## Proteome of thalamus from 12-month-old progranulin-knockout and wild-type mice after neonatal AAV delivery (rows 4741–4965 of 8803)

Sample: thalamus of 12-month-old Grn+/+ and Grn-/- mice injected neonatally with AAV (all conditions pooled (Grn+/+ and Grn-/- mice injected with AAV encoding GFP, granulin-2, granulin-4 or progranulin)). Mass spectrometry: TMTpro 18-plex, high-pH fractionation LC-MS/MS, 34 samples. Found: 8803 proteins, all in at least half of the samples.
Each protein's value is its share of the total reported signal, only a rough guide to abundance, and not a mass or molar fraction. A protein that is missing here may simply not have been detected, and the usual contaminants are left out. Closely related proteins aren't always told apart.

| gene | accession | share (ppm) |
| --- | --- | --- |
| Scfd2 | Q8BTY8 | 29 |
| Dguok | Q9QX60 | 29 |
| Erich5 | Q8K0S2 | 29 |
| Slc6a4 | Q32MU4 | 29 |
| Kctd10 | Q922M3 | 29 |
| Vmp1 | Q99KU0 | 29 |
| Ttc39a | A2ACP1 | 29 |
| Dnajc24 | Q91ZF0 | 29 |
| Rpe | Q8VEE0 | 29 |
| Mpdu1 | Q9R0Q9 | 29 |
| Gosr1 | O88630 | 29 |
| Snap23 | O09044 | 29 |
| Naglu | O88325 | 29 |
| Mtss1 | G3X9H7 | 29 |
| Sf3b6 | P59708 | 29 |
| Otud4 | B2RRE7 | 29 |
| Nras | P08556 | 29 |
| Slc30a3 | Q6NZC3 | 29 |
| Usp25 | A0A5F8MPP4 | 29 |
| Rab26 | H3BLG3 | 29 |
| Cldnd1 | Q9CQX5 | 29 |
| Nat10 | Q8K224 | 29 |
| Enpep | P16406 | 29 |
| Kcnh1 | A0A1L1M1J8 | 29 |
| Tbc1d7 | Q9D0K0 | 29 |
| Amot | Q8VHG2 | 29 |
| Oxa1l | Q3TC56 | 29 |
| Glmn | Q8BZM1 | 29 |
| Kctd4 | Q9D7X1 | 29 |
| AU040320 | Z4YK56 | 29 |
| Nudcd2 | Q9CQ48 | 29 |
| Map9 | Q3TRR0 | 29 |
| Gtf3c1 | Q8K284 | 29 |
| Ptpn6 | P29351 | 29 |
| Dnajb5 | A2AG30 | 29 |
| Cntn3 | Q07409 | 29 |
| Snx14 | G3UX33 | 29 |
| Wasf2 | Q8BH43 | 29 |
| Guf1 | Q8C3X4 | 29 |
| Mrpl43 | Q810B1 | 29 |
| Mgrn1 | Q9D074 | 29 |
| Ptdss2 | Q9Z1X2 | 29 |
| Anapc4 | Q91W96 | 29 |
| Otulin | Q3UCV8 | 29 |
| H2-K1 | P01901 | 28 |
| Ift81 | O35594 | 28 |
| Pald1 | B7ZMW5 | 28 |
| Lyrm4 | Q8K215 | 28 |
| Amacr | O09174 | 28 |
| Fbxo7 | Q3U7U3 | 28 |
| Rcan1 | Q9JHG6 | 28 |
| Ppp1r37 | Q8BKR5 | 28 |
| B3galt6 | Q91Z92 | 28 |
| Akr1c6 | D3Z3P8 | 28 |
| Stau2 | Q8CJ67 | 28 |
| Phyhd1 | A0A0R4J137 | 28 |
| Map3k10 | D3YXM8 | 28 |
| Acot1 | Q99L15 | 28 |
| Plaat3 | Q8R3U1 | 28 |
| Nsg1 | Q62092 | 28 |
| C1qc | Q02105 | 28 |
| Inpp5e | A2AIX0 | 28 |
| Mbd3 | Q9Z2D8 | 28 |
| Ankrd44 | E9QNQ2 | 28 |
| Urm1 | Q9D2P4 | 28 |
| Bin2 | S4R270 | 28 |
| Fbxo10 | Q7TQF2 | 28 |
| Entpd5 | Q3TQC7 | 28 |
| Acap3 | Q6NXL5 | 28 |
| Ptar1 | A0A494B9V8 | 28 |
| Prmt7 | Q922X9 | 28 |
| Pds5a | E9QPI5 | 28 |
| Srp9 | P49962 | 28 |
| Ctdp1 | Q7TSG2 | 28 |
| Cuedc2 | Q9CXX9 | 28 |
| Map1lc3b | M0QWC2 | 28 |
| Gramd4 | Q8CB44 | 28 |
| Mkrn2 | Q9ERV1 | 28 |
| Arl15 | Q8BGR6 | 28 |
| Hddc2 | Q3SXD3 | 28 |
| Cnot2 | A0A1S6GWJ6 | 28 |
| Ctu2 | Q3U308 | 28 |
| Fbxo21 | Q8VDH1 | 28 |
| Bag1 | Q60739 | 28 |
| Rrp12 | Q6P5B0 | 28 |
| Stx18 | Q8VDS8 | 28 |
| Exosc10 | Q3UNK6 | 28 |
| Rbbp5 | Q8BX09 | 28 |
| Fam20b | Q8VCS3 | 28 |
| Pja2 | Q80U04 | 28 |
| Osbp2 | Q5QNQ6 | 28 |
| Sorbs3 | Q8K0M3 | 28 |
| Vrk1 | A0A1Y7VMH3 | 28 |
| Cep97 | Q9CZ62 | 28 |
| Rgma | Q6PCX7 | 28 |
| Sin3a | Q60520 | 28 |
| Bbs7 | Q8K2G4 | 28 |
| Dop1b | Q3UHQ6 | 28 |
| Ybx1 | Q810K5 | 28 |
| Bex2 | Q9WTZ8 | 28 |
| Acad11 | A0A0R4J0I6 | 28 |
| Akt1s1 | Q9D1F4 | 28 |
| Rnf112 | Q96DY5 | 28 |
| Disp2 | Q8CIP5 | 28 |
| Tmf1 | B9EKI3 | 28 |
| Phactr4 | Q501J7 | 28 |
| Ttll1 | Q91V51 | 27 |
| Sdc3 | Q64519 | 27 |
| Crocc2 | F6XLV1 | 27 |
| Slitrk1 | Q810C1 | 27 |
| Sco2 | Q8VCL2 | 27 |
| Tdrd3 | Q91W18 | 27 |
| Ciao1 | Q99KN2 | 27 |
| Tmem109 | Q3UBX0 | 27 |
| Bloc1s2 | Q9CWG9 | 27 |
| Saraf | Q8R3Q0 | 27 |
| Mrpl48 | A0A140LHT6 | 27 |
| Rabl3 | Q9D4V7 | 27 |
| Sgpp1 | Q9JI99 | 27 |
| Akap6 | Q3UHR2 | 27 |
| Sh3bp4 | Q921I6 | 27 |
| Tmeff1 | A0A0A0MQL0 | 27 |
| Naa30 | Q8CES0 | 27 |
| Thoc5 | A0A0R4J0J6 | 27 |
| Bicd1 | Q8BR07 | 27 |
| Marchf5 | Q3KNM2 | 27 |
| Rps6ka3 | P18654 | 27 |
| Sephs2 | P97364 | 27 |
| Csmd1 | Q923L3 | 27 |
| Fam110b | Q8C739 | 27 |
| Cntn6 | Q9JMB8 | 27 |
| Plekha2 | F8WIK5 | 27 |
| Trappc1 | Q5NCF2 | 27 |
| Khdrbs2 | Q9WU01 | 27 |
| Ica1l | A0A087WSM1 | 27 |
| Lpin2 | Q99PI5 | 27 |
| B630019K06Rik | Q8C8L2 | 27 |
| Kbtbd2 | G3X9X1 | 27 |
| Ift140 | E9PY46 | 27 |
| Gpc4 | P51655 | 27 |
| Glrx2 | Q923X4 | 27 |
| Gosr2 | A2A9I0 | 27 |
| Panx2 | Q6IMP4 | 27 |
| Erg28 | Q9ERY9 | 27 |
| Hmgn3 | Q9DCB1 | 27 |
| Mtmr10 | Q7TPM9 | 27 |
| Optn | Q8K3K8 | 27 |
| Q3UCR6 | Q3UCR6 | 27 |
| Ctsf | Q9R013 | 27 |
| Dapk3 | O54784 | 27 |
| Ntrk3 | Q6VNS1 | 27 |
| Cds1 | P98191 | 27 |
| Phactr3 | A2AHM4 | 27 |
| Eif5a2 | Q8BGY2 | 27 |
| Fen1 | Q8C952 | 27 |
| Bax | A0A1B0GS13 | 27 |
| Ldhd | Q7TNG8 | 27 |
| Emc4 | Q9CZX9 | 27 |
| Mrpl9 | Q99N94 | 27 |
| Sar1b | Q9CQC9 | 27 |
| Fam117b | Q3U3E2 | 27 |
| Vtn | P29788 | 27 |
| Eif4enif1 | Q9EST3 | 27 |
| Pir | Q9D711 | 27 |
| Dis3 | Q9CSH3 | 27 |
| R3hdm2 | Q80TM6 | 27 |
| Trp53i11 | A2AGS6 | 27 |
| Kgd4 | Q9CQX8 | 27 |
| Rer1 | Q9CQU3 | 27 |
| Dact3 | Q0PHV7 | 27 |
| Lamtor1 | Q9CQ22 | 27 |
| Frmpd4 | A2AFR3 | 27 |
| Phf6 | Q9D4J7 | 27 |
| Lyplal1 | E9QLB2 | 27 |
| Anks1 | A0A3B2WAQ7 | 27 |
| Tmeff2 | Q9QYM9 | 27 |
| Chd5 | E9PYU4 | 27 |
| Luzp2 | Q8BGY3 | 27 |
| Pym1 | Q8CHP5 | 27 |
| Elmod1 | Q3V1U8 | 27 |
| Dennd4c | A6H8H2 | 27 |
| Msh6 | Q8C2N9 | 26 |
| Gtf2b | P62915 | 26 |
| Itih1 | F8WJ05 | 26 |
| Mapkapk2 | A0A4P3APB9 | 26 |
| Grid2 | Q61625 | 26 |
| Lima1 | Q9ERG0 | 26 |
| Mon1b | Q8BMQ8 | 26 |
| Fhod3 | Q76LL6 | 26 |
| Parg | G3X8U8 | 26 |
| Ramac | Q9CQY2 | 26 |
| Adcyap1 | O70176 | 26 |
| Cachd1 | Q6PDJ1 | 26 |
| Pdzd11 | Q9CZG9 | 26 |
| Acvr1b | Q61271 | 26 |
| Scrg1 | O88745 | 26 |
| Ca8 | P28651 | 26 |
| Rpap1 | Q80TE0 | 26 |
| Slc15a2 | E9QMN8 | 26 |
| Ube2f | Q9CY34 | 26 |
| Abhd17a | Q99JW1 | 26 |
| Crlf3 | Q9Z2L7 | 26 |
| Bbs2 | Q9CWF6 | 26 |
| Krit1 | Q6S5J6 | 26 |
| Prkab1 | Q9R078 | 26 |
| Ddr1 | Q03146 | 26 |
| Commd4 | Q9CQ02 | 26 |
| Rabepk | A2AUF7 | 26 |
| Snrpc | Q62241 | 26 |
| B4gat1 | Q8BWP8 | 26 |
| Npc1 | O35604 | 26 |
| Ift122 | Q6NWV3 | 26 |
| Zmym3 | B1AXS8 | 26 |
| Ric8b | Q80XE1 | 26 |
| Rad21 | A1L367 | 26 |
| Mrps18a | Q99N85 | 26 |
| Evi5 | E9PWR7 | 26 |
| Ssh2 | Q5SW75 | 26 |
| Dixdc1 | Q80Y83 | 26 |
| Far1 | Q922J9 | 26 |
| Bace1 | Q8C7R1 | 26 |
| Hax1 | O35387 | 26 |
| Lrig1 | P70193 | 26 |
| Pin4 | Q9CWW6 | 26 |
| Stard7 | Q66JV0 | 26 |